Title: HSP70-5 (Heat shock 70 kDa protein 5), Arabidopsis thaliana [Q9S9N1]

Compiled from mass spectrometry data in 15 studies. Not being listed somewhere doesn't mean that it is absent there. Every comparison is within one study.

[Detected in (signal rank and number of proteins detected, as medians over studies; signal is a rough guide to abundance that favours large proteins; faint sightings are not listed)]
- seed — no. 55 of 1400 (3 studies, 27 to 80)
- dry seed — no. 98 of 2800 (1 study)
- seedling — no. 1900 of 4500 (6 studies, 610 to 3200)

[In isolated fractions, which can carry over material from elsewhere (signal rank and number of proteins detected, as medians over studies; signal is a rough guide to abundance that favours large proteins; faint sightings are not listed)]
- leaf, soluble fraction — no. 20 of 790 (1 study)
- seed, polysomes — no. 59 of 5300 (1 study)
- seed, monosomes — no. 120 of 6300 (1 study)

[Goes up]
- rosette leaves of Arabidopsis thaliana accession Landsberg erecta plants grown under long days, non-aqueous fractionation gradients summed | high light plus heat vs normal conditions, both sampled at 18:00 | quantified only in Ler 18:00 high light (n=3)
- seeds of Arabidopsis thaliana accession Cvi-0 vs seeds of Arabidopsis thaliana accession Col-0 | Cvi-0 vs Col-0, imbibed seeds, monosomal fraction | 18-fold (n=3)
- seeds of Arabidopsis thaliana accession Cvi-0 vs seeds of Arabidopsis thaliana accession Col-0 | Cvi-0 vs Col-0, imbibed seeds, polysomal fraction | 18-fold (n=3)
- wild-type Arabidopsis thaliana seedlings | heat acclimation (37 °C, 4.5 h) vs control 22 °C, wild type | 160-fold (n=3)
- rof1 rof2 double mutant Arabidopsis thaliana seedlings | heat acclimation (37 °C, 4.5 h) vs control 22 °C, rof1 rof2 double mutant | 44-fold (n=3)
- rof1 rof2 double mutant Arabidopsis thaliana seedlings vs wild-type Arabidopsis thaliana seedlings | rof1 rof2 double mutant vs wild type, both at 22 °C | 6.2-fold (n=3)

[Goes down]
- dry seeds of Arabidopsis thaliana | YFP-AFP2 overexpression vs dwa1 dwa2 double mutant, both in dwa1 dwa2 background | 2.3-fold (n=3)
- seeds of Arabidopsis thaliana Col-0 | 26 h vs 6 h after imbibition | 1.5-fold (n=3)
- seeds of Arabidopsis thaliana Col-0 | 48 h vs 26 h after imbibition | 3.9-fold (n=3)
- seeds of Arabidopsis thaliana accession Col-0 | imbibed (48 h) vs after-ripened seeds, monosomal fraction | 33-fold (n=3)
- seeds of Arabidopsis thaliana accession Col-0 | imbibed (48 h) vs freshly harvested seeds, polysomal fraction | 42-fold (n=3)
- Arabidopsis thaliana plants | carbon starvation vs control with carbon, in atg5 knockout | quantified only in atg5 control (n=4)